== RpS10a, Small ribosomal subunit protein eS10A, Drosophila melanogaster ==

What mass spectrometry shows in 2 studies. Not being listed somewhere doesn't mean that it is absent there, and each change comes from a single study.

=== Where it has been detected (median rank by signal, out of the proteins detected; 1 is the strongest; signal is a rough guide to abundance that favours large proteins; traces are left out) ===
• testis | rank 740 of 5700 (1 study)
• S2R+ cells | rank 1300 of 4200 (1 study)

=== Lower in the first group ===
• Fl(2)d knockdown vs lacZ control knockdown [Drosophila S2R+ cells]: 1.7x (n=4)